MTN2 – 5'-methylthioadenosine/S-adenosylhomocysteine nucleosidase, Arabidopsis thaliana [Q7XA67]

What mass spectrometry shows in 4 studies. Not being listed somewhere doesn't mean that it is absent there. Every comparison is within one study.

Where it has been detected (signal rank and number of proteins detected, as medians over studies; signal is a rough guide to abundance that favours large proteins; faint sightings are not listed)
  seedling	#3000 of 6400 (2 studies, 2400 to 3600)
  whole plant	#4900 of 7600 (2 studies, 2900 to 7000)

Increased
  carbon starvation vs control with carbon, in atg5 knockout, in Arabidopsis thaliana plants: 1.7-fold (n=4)